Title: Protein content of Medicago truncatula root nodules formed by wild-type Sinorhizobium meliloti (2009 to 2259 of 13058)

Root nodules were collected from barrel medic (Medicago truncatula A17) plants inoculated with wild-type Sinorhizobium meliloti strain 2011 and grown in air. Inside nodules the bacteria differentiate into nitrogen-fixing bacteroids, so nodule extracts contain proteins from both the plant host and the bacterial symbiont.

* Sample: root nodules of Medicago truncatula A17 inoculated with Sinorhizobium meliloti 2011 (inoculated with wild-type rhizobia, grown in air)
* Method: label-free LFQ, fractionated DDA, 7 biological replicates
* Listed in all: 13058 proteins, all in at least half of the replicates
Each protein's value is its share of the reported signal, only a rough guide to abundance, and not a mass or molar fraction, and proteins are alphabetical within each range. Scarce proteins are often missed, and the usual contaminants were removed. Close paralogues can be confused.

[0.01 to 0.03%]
11405162 (Mannose-1-phosphate guanylyltransferase-like protein) [G7KGV6] from Medicago truncatula; 11406688 (Outer membrane OMP85 family protein) [G7JBW9] from Medicago truncatula; 11408752 (ABC transporter B family protein) [G7IBR0] from Medicago truncatula; 11409926 (Glutathione S-transferase) [G7L6G9] from Medicago truncatula; 11411133 (Matrix metalloproteinase) [G7K5K7] from Medicago truncatula; 11411169 (Putative splicing factor 3A subunit 1) [G7LCC6] from Medicago truncatula; 11412497 (Glucan endo-1,3-beta-glucosidase, basic protein) [G7IG01] from Medicago truncatula; 11416562 (Ubiquinol oxidase) [G7KE90] from Medicago truncatula; 11416743 (Endoplasmic reticulum transmembrane protein) [B7FHH4] from Medicago truncatula; 11417104 (NADH-ubiquinone oxidoreductase 10.5 kDa subunit) [G7IFY7] from Medicago truncatula; 11417135 (Phenylalanyl-tRNA synthetase alpha chain, putative) [G7JG63] from Medicago truncatula; 11417820 (Chorismate synthase) [G7I3B2] from Medicago truncatula; 11418012 (LysM domain GPI-anchored protein) [G7J302] from Medicago truncatula; 11418954 (Chitinase) [G7KNL2] from Medicago truncatula; 11420052 (Disease-resistance response protein) [G7IMZ2] from Medicago truncatula; 11420054 (Adenylyl cyclase-associated protein) [G7JG54] from Medicago truncatula; 11420575 (3-dehydroquinate synthase) [G7JXJ9] from Medicago truncatula; 11420685 (Protein transport protein SEC23) [G7LEA6] from Medicago truncatula; 11420828 (ER membrane protein complex subunit 3) [G7I684] from Medicago truncatula; 11422304 (60S ribosomal L14-like protein) [B7FL54] from Medicago truncatula; 11422349 (Glutathione S-transferase, amino-terminal domain protein) [G7I2Y3] from Medicago truncatula; 11422436 (Translation initiation factor) [G7ID01] from Medicago truncatula; 11422612 (Plant/F15D2-27 protein) [G7L824] from Medicago truncatula; 11422889 (Acetate/butyrate-CoA ligase AAE7, peroxisomal protein) [G7JMS0] from Medicago truncatula; 11423939 (Putative rubber elongation factor) [G7IPR9] from Medicago truncatula; 11424728 (Porin/voltage-dependent anion-selective channel protein) [G7JVH4] from Medicago truncatula.
11424867 (Chitinase) [G7IDV5] from Medicago truncatula; 11424965 (Lipoxygenase) [G7LIY2] from Medicago truncatula; 11426025 (Glucose-6-phosphate isomerase) [G7KBI3] from Medicago truncatula; 11427779 (14-3-like protein GF14) [G7JWT4] from Medicago truncatula; 11427981 (Aldose 1-epimerase) [G7KZW8] from Medicago truncatula; 11428420 (Ribosomal protein) [G7JXE1] from Medicago truncatula; 11429115 (Nuclear cap-binding protein) [G7KX77] from Medicago truncatula; 11429244 (Octicosapeptide/Phox/Bem1p) [A2Q1B1] from Medicago truncatula; 11430831 (Pre-mRNA-processing factor 39) [G7KXF7] from Medicago truncatula; 11432966 (Purple acid phosphatase) [G7L619] from Medicago truncatula; 11433036 (COP9 signalosome complex subunit 5) [G7JCC9] from Medicago truncatula; 11434516 (Microtubule-associated protein 70-1) [G7L7L2] from Medicago truncatula; 11435958 (Glycoside hydrolase family 3 protein) [G7J6L9] from Medicago truncatula; 11436147 (Basic blue-like protein) [G7L9J5] from Medicago truncatula; 11436214 (Putative THUMP domain-containing protein) [G7K999] from Medicago truncatula; 11436677 (Serine acetyltransferase) [G7K4N0] from Medicago truncatula; 11437588 (Cytochrome b561 and DOMON domain-containing protein) [G7JLR1] from Medicago truncatula; 11440584 (Actin filament bundling protein P-115-ABP) [G7IN22] from Medicago truncatula; 11440720 (Mediator of RNA polymerase II transcription subunit 36a) [G7IDD7] from Medicago truncatula; 11440930 (Aspartate aminotransferase) [G7LAD1] from Medicago truncatula; 11441456 (12-oxophytodienoate reductase-like protein) [G7K3S2] from Medicago truncatula; 11442613 (Pectinesterase/pectinesterase inhibitor) [G7LD86] from Medicago truncatula; 11443124 (Heat shock 70 kDa protein) [G7JFK1] from Medicago truncatula; 11443374 (Plastocyanin-like domain protein) [G7JF09] from Medicago truncatula; 11444055 (Putative DNA-directed RNA polymerase) [Q2MGQ5] from Medicago truncatula; 11445536 (Chalcone-flavonone isomerase family protein) [B7FJK3] from Medicago truncatula.
11445727 (Ferredoxin-nitrite reductase) [G7JL79] from Medicago truncatula; 11445957 (Acyl-CoA thioesterase) [G7LCQ0] from Medicago truncatula; 11446167 (Glycosyltransferase) [G7JGC4] from Medicago truncatula; 11446664 (Putative major facilitator, sugar transporter, major facilitator superfamily) [G7JSQ2] from Medicago truncatula; 25479569 (NADP-dependent alkenal double bond reductase P1) [A0A072TVD7] from Medicago truncatula; 25480551 (Nodule-specific Glycine Rich Peptide) [I3S5I4] from Medicago truncatula; 25482000 (Vacuolar-processing enzyme) [A0A072VED4] from Medicago truncatula; 25482407 (Putative stearoyl-[acyl-carrier-protein] 9-desaturase) [A0A072VEM1] from Medicago truncatula; 25482594 (Pollen protein Ole E I-like protein) [A0A072VRB2] from Medicago truncatula; 25483995 (GRF zinc finger protein) [I3T410] from Medicago truncatula; 25484957 (Dihydrolipoamide acetyltransferase component of pyruvate dehydrogenase complex) [A0A072VNF5] from Medicago truncatula; 25484986 (Protein disulfide isomerase-like protein, putative) [A0A072VPJ1] from Medicago truncatula; 25485115 (ATP sulfurylase) [A0A072W0C8] from Medicago truncatula; 25486813 (Carboxy-terminal TIM barrel domain enolase) [A0A072V9I1] from Medicago truncatula; 25489188 (Hydroxyproline-rich glycoprotein family protein) [A0A072UYN5] from Medicago truncatula; 25489412 (Acetyl-CoA carboxylase) [G8A394] from Medicago truncatula; 25489464 (Serine/threonine phosphatase family, 2C domain protein) [A0A072UZT6] from Medicago truncatula; 25490120 (Putative tocopherol cyclase) [A0A072V2G5] from Medicago truncatula; 25490403 (Expansin) [A0A072UVB0] from Medicago truncatula; 25491133 (Importin beta-like protein) [A0A072V0X7] from Medicago truncatula; 25491434 (Dirigent protein) [A0A072USJ4] from Medicago truncatula; 25491440 (Dirigent protein) [G7JKK5] from Medicago truncatula; 25491591 (NAD(P)-binding rossmann-fold protein) [A0A072UT49] from Medicago truncatula; 25492181 (Organic solute transporter ostalpha protein) [G7ILE3] from Medicago truncatula; 25492775 (Putative tripeptidyl-peptidase II) [A0A072UXA2] from Medicago truncatula; 25493075 (Guanylate-binding family protein) [A0A072UMS0] from Medicago truncatula.
25493289 (Beta-xylosidase/alpha-L-arabinofuranosidase-like protein) [A0A072UQA9] from Medicago truncatula; 25493628 (Copper ion-binding protein, putative) [A0A072UPA7] from Medicago truncatula; 25493893 (Import receptor subunit TOM5-like protein) [A0A072UQS5] from Medicago truncatula; 25494079 (Epoxide hydrolase) [A0A072UTA2] from Medicago truncatula; 25494612 (Matrix metalloproteinase) [A0A072UDS9] from Medicago truncatula; 25495233 (Putative carboxylesterase) [A0A072U5B0] from Medicago truncatula; 25498764 (Calmodulin-domain kinase CDPK protein) [A0A072U0I0] from Medicago truncatula; 25498770 (Acyl-CoA dehydrogenase) [A0A072U1Y7] from Medicago truncatula; 25499458 (Eukaryotic aspartyl protease family protein) [A0A072U3B0] from Medicago truncatula; 25499524 (Aspartate aminotransferase) [A0A072U3J0] from Medicago truncatula; 25500932 (Potassium efflux antiporter) [A0A072TZG2] from Medicago truncatula; 25501023 (2-oxoglutarate (2OG) and Fe(II)-dependent oxygenase superfamily protein) [A0A072TNR2] from Medicago truncatula; 25501710 (Small nuclear ribonucleoprotein-associated protein) [A0A072TSQ6] from Medicago truncatula; A0A072TFU5 (At4g15545-like C-terminal domain-containing protein) from Medicago truncatula; A0A072TPW7 (Phosphoenolpyruvate carboxylase) from Medicago truncatula; A0A072TPZ0 (ARF GTPase activator) from Medicago truncatula; A0A072U120 (2-dehydro-3-deoxyphosphooctonate aldolase) from Medicago truncatula; A0A072U125 (LRR receptor-like kinase, putative) from Medicago truncatula; A0A072U3G1 (Indole-3-acetic acid-amido synthetase) from Medicago truncatula; A0A072U7F9 (Histidinol-phosphate aminotransferase) from Medicago truncatula; A0A072UJY1 (ABC transporter family protein) from Medicago truncatula; A0A072UK26 (Nutrient reservoir protein, putative) from Medicago truncatula; A0A072URQ3 (MAP kinase kinase) from Medicago truncatula; A0A072USH5 (Putative nucleotide-binding alpha-beta plait domain-containing protein) from Medicago truncatula; A0A072UYD4 (RING-type E3 ubiquitin transferase) from Medicago truncatula; A0A072V1I2 (Expansin) from Medicago truncatula.
A0A072VGZ9 (Ubiquitin carboxyl-terminal hydrolase-like protein) from Medicago truncatula; B7FKE2 (Carbamoylphosphate synthase small subunit) from Medicago truncatula; CCR1 (Cinnamoyl-CoA reductase 1) [A0A072VDF2] from Medicago truncatula; cspA5 (Putative cold shock transcription regulator) from Sinorhizobium meliloti; CYP72A68 (Cytochrome P450 72A68) [Q2MJ19] from Medicago truncatula; CYP93E2 (Cytochrome P450 family monooxygenase) [Q2MJ11] from Medicago truncatula; ffh (putative signal recognition particle protein) from Sinorhizobium meliloti; fpr (putative ferredoxin--NADP reductase) from Sinorhizobium meliloti; G7IE99 (Prefoldin subunit 5) from Medicago truncatula; G7IKE2 (Mitogen-activated protein kinase) from Medicago truncatula; G7IP56 (Multidrug resistance protein ABC transporter family protein) from Medicago truncatula; G7ITQ0 (AAA-type ATPase family protein) from Medicago truncatula; G7J8Y6 (60S acidic ribosomal protein) from Medicago truncatula; G7JAD6 (CC1-like splicing factor) from Medicago truncatula; G7JHD0 (Glucose-1-phosphate adenylyltransferase) from Medicago truncatula; G7JUJ2 (Cytochrome b5-like heme/steroid-binding domain protein) from Medicago truncatula; G7JV55 (Putative cysteine alpha-hairpin motif superfamily) from Medicago truncatula; G7JWI1 (Emp24/gp25L/p24 family protein) from Medicago truncatula; G7JYR0 (Prolyl 4-hydroxylase alpha-like protein) from Medicago truncatula; G7K043 (Clathrin assembly protein AP47, putative) from Medicago truncatula; G7KKA7 (Oligosaccharyltransferase subunit STT3) from Medicago truncatula; G7KLB2 (Non-specific serine/threonine protein kinase) from Medicago truncatula; G7L362 (Caffeic acid O-methyltransferase) from Medicago truncatula; G7L854 (Putative major facilitator, sugar transporter, major facilitator superfamily) from Medicago truncatula; G7ZVT5 (Putative tryptophan--tRNA ligase) from Medicago truncatula; gabT (Putative 4-aminobutyrate aminotransferase) from Sinorhizobium meliloti.
glgP (putative glycogen phosphorylase) from Sinorhizobium meliloti; glmM (Phosphoglucosamine mutase) from Sinorhizobium meliloti; hipO1 (Putative hippurate hydrolase) from Sinorhizobium meliloti; hisH (putative glutamine amidotransferase) from Sinorhizobium meliloti; I3SSC7 (Outer envelope pore protein) from Medicago truncatula; ID:35935098 (Putative ABC transporter,periplasmic spermidine/putrescine-binding protein) from Sinorhizobium meliloti; ID:35936413 (ABC transporter,ATP-binding protein) from Sinorhizobium meliloti; ID:35936511 (Putative choline uptake ABC transporter periplasmic solute-binding protein precursor) from Sinorhizobium meliloti; ID:35965476 (Putative sugar kinase) from Sinorhizobium meliloti; ID:35965571 (hypothetical protein) from Sinorhizobium meliloti; ID:35966524 (hypothetical protein) from Sinorhizobium meliloti; ID:35967606 (putative transmembrane protein) from Sinorhizobium meliloti; ID:35967629 (hypothetical protein) from Sinorhizobium meliloti; ID:35967735 (hypothetical protein) from Sinorhizobium meliloti; ID:35968184 (hypothetical protein) from Sinorhizobium meliloti; ID:35968189 (Putative alcohol dehydrogenase) from Sinorhizobium meliloti; ID:35968818 (hypothetical protein) from Sinorhizobium meliloti; ID:35968899 (putative ABC transporter ATP-binding transmembrane protein) from Sinorhizobium meliloti; ID:35969057 (Multidrug resistance efflux system) from Sinorhizobium meliloti; msrA1 (putative peptide methionine sulfoxide reductase) from Sinorhizobium meliloti; MTR_1g021500 (Plant-specific B3-DNA-binding domain protein) [G7I584] from Medicago truncatula; MTR_2g009110 (Splicing factor 3B subunit 1) [A0A072V474] from Medicago truncatula; MTR_3g058540 (Leucyl-tRNA synthetase) [A0A072UX73] from Medicago truncatula; MTR_4g128750 (CAP, cysteine-rich secretory protein, antigen 5) [G7JD28] from Medicago truncatula; MTR_4g132070 (Calmodulin-domain kinase CDPK protein) [G7JJ67] from Medicago truncatula; MTR_7g092730 (Leucine-rich repeat, plant specific) [A2Q4V4] from Medicago truncatula.
MTR_7g116150 (Calcium-binding EF-hand protein) [G7L1X9] from Medicago truncatula; MTR_8g091480 (Inner membrane protein) [G7LAF4] from Medicago truncatula; mucR (Transcriptional regulator of exopolysaccharide biosynthesis) from Sinorhizobium meliloti; nifE (NifE nitrogenase molybdenum-cofactor synthesis protein) from Sinorhizobium meliloti; nrdJ (Vitamin B12-dependent ribonucleotide reductase) from Sinorhizobium meliloti; nuoJ (putative NADH dehydrogenase I chain J transmembrane protein) from Sinorhizobium meliloti; pgi (putative glucose-6-phosphate isomerase) from Sinorhizobium meliloti; phbA (Acetyl-CoA acetyltransferase) from Sinorhizobium meliloti; prfC (putative peptide chain release factor RF-3 protein) from Sinorhizobium meliloti; proA (putative gamma-glutamyl phosphate reductase) from Sinorhizobium meliloti; pyc (Pyruvate carboxylase) from Sinorhizobium meliloti; soxA2 (Putative sarcosine oxidase alpha subunit transmembrane protein) from Sinorhizobium meliloti; soxB2 (Putative sarcosine oxidase subunit B) from Sinorhizobium meliloti; wrbA1 (Putative flavoprotein) from Sinorhizobium meliloti.

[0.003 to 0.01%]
11411394 (Aspartate aminotransferase family protein) [G7J330]; 11412251 (Histidinol dehydrogenase, chloroplastic) [G7IKX3]; 11415003 (Enoyl-(Acyl carrier) reductase) [G7J2K6]; 11417243 (Coatomer subunit gamma) [G7J6K1]; 11418624 (Nuclear-pore anchor-like protein) [G7IT80]; 11421155 (DUF1682 family protein) [G7INA2]; 11421237 (Putative chaperonin Cpn60/TCP-1 family, groEL-like apical domain, groEL-like equatorial) [G7LHF7]; 11423151 (Putative transcription factor WD40-like family) [G7KWJ2]; 11424816 (60S ribosomal L8-like protein) [G7JW56]; 11424908 (Beta-xylosidase/alpha-L-arabinofuranosidase-like protein) [G7ILA8]; 11425087 (Heat shock 70 kDa protein) [G7IXL4]; 11429980 (N-acetylglutamate kinase) [G7JCA9]; 11430291 (Phospholipase D) [G7JYS0]; 11434619 (Epoxide hydrolase) [A2Q321]; 11439071 (Putative short-chain dehydrogenase/reductase SDR) [G7JKG6]; 11440161 (ARO1-like protein 2) [B7FF18]; 11441892 (Steroid nuclear receptor, ligand-binding) [Q2HU72]; 11443381 (Exocyst complex component Sec10) [G7L9W1].
11443631 (Ribonucloprotein) [G7JT47]; 11444739 (12-oxophytodienoate reductase-like protein) [B7FI39]; 11445528 (GroES chaperonin) [G7JS70]; 11445852 (Translation machinery-associated protein 22) [G7KVQ1]; 11446204 (Glutathione S-transferase-like protein) [Q2MGR6]; 25482152 (FACT complex subunit SSRP1) [A0A072VEB0]; 25482186 (Small RNA degrading nuclease) [A0A072VF22]; 25484858 (Putative transcription factor WD40-like family) [A0A072VPQ9]; 25485150 (3-oxoacyl-(Acyl carrier) synthase II) [A0A072VQ81]; 25485759 (Peptidyl-prolyl cis-trans isomerase) [I3S7Z5]; 25487349 (Thioredoxin) [I3RZT7]; 25489849 (Nucleotide/sugar transporter family protein) [A0A072V0L7]; 25492562 (2-oxoglutarate/malate translocator) [A0A072UWF8]; 25492716 (Phospholipase A-2-activating protein) [A0A072UM09]; 25493043 (Apoptosis inhibitory protein 5 (API5)) [A0A072UPJ9]; 25493175 (Monothiol glutaredoxin-S17 protein) [G7ZZ90]; 25493692 (OTU-like cysteine protease) [A0A072UPI9]; 25494464 (Presequence protease) [A0A072UDY2].
25495731 (Putative nucleotide-binding alpha-beta plait domain-containing protein) [A0A072UI29]; 25496020 (Pyruvate kinase) [A0A072U7N4]; 25499508 (7,8-dihydroneopterin aldolase) [A0A072U3F9]; 25500074 (Patatin) [A0A072TM29]; 25500973 (Glycosyltransferase) [A0A072TNB8]; 25501769 (Amidase C869.01-like protein, putative) [A0A072U458]; A0A072U1R9 (Calmodulin-domain kinase CDPK protein); A0A072U7K6 (Nuclear matrix constituent-like protein); A0A072UD03 (Sm-like protein LSM2); A0A072UFI2 (GDP-D-mannose-3,5-epimerase); A0A072UMM5 (Glycylpeptide N-tetradecanoyltransferase); A0A072V6T3 (Gamma-soluble NSF attachment protein); A0A072VY12 (Ubiquitin carboxyl-terminal hydrolase); B7FGH5 (DNA-directed RNA polymerase II subunit RPB11-like protein); B7FMF5 (60S ribosomal protein L18); copz1 (Coatomer subunit zeta) [Q5QQ32]; cynT (Putative carbonic anhydrase) from Sinorhizobium meliloti; CYP73A3 (Coumarate 4-hydroxylase) [Q2MJ09].
degP2 (putative serine protease) from Sinorhizobium meliloti; fabI1 (Putative enoyl-acyl-carrier-protein reductase NADH) from Sinorhizobium meliloti; G7J0S0 (Gamma interferon inducible lysosomal thiol reductase); G7J6U4 (Putative transcription factor C2H2 family); G7JYY7 (Glutamate-glyoxylate aminotransferase); G7KTP8 (Nitrogen regulatory protein P-II); I3SH29 (Inorganic pyrophosphatase protein); IAR32 (Auxin conjugate hydrolase) [Q0GXX6]; ID:35936499 (Aldehyde dehydrogenase (NAD+)) from Sinorhizobium meliloti; ID:35966376 (putative signal peptide protein) from Sinorhizobium meliloti; ID:35966761 (hypothetical protein,signal peptide) from Sinorhizobium meliloti; ID:35967125 (hypothetical protein) from Sinorhizobium meliloti; ID:35967702 (hypothetical protein,signal peptide) from Sinorhizobium meliloti; MTR_3g027610 (Clustered mitochondria protein homolog) [G7IWH9]; MTR_4g063557 (Putative chromatin target of PRMT1 protein) [A0A072UK32]; MTR_4g088255 (Late nodulin) [A0A072UPM6]; MTR_7g037690 (Nodule Cysteine-Rich (NCR) secreted peptide) [G7KS41]; MTR_7g045280 (Structural constituent of nuclear pore protein, putative) [G7KTZ4].
MTR_7g063010 (L-type lectin-domain receptor kinase S.4) [A0A072U009]; MTR_7g079490 (Alpha-1,4-glucan-protein synthase (UDP-forming)) [Q2HV87]; MTR_8g085640 (Translation initiation factor eIF-2B gamma subunit) [G7LHY9]; pmbA (putative PmbA protein) from Sinorhizobium meliloti; rkpU (Capsule polysaccharide exporter) from Sinorhizobium meliloti; smoM (putative periplasmic mannitol-binding protein) from Sinorhizobium meliloti; tolB1 (putative TolB protein precursor) from Sinorhizobium meliloti; ubiE (putative ubiquinone/menaquinone biosynthesis methyltransferase) from Sinorhizobium meliloti; ureG (putative urease accessory protein) from Sinorhizobium meliloti.